# EHD1 EH domain containing 1 in Canis lupus

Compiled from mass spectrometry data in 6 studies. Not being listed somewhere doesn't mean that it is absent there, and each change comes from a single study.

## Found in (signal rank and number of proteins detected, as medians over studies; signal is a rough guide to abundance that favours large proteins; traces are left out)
  SI-6 cells (Canis lupus familiaris with Influenza A virus); #240 of 1300 (1 study)
  MDCK cells (Canis lupus familiaris with Influenza A virus); #260 of 1300 (1 study)
  mammary tumor; #580 of 2000 (1 study)

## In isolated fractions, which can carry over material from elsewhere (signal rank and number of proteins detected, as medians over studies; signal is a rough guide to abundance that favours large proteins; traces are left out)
  dog uterine stromal cells, extracellular vesicles; #180 of 2200 (1 study)
  MDCK cells, extracellular vesicles; #150 of 570 (1 study)
  jejunum, mucus; #390 of 3500 (1 study)
  duodenum, mucus; #420 of 3300 (1 study)
  ileum, mucus; #660 of 3100 (1 study)

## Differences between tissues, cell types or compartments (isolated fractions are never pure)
  pooled cerebrospinal fluid from dogs; SEC fraction 3 (EV-enriched) vs intact CSF: 14-fold higher (n=3)
  pooled cerebrospinal fluid from dogs; SEC fraction 3 vs SEC fraction 5: 15-fold higher (n=3)
  gastrointestinal mucus from dogs; proximal colon vs jejunum: 7-fold lower (n=2)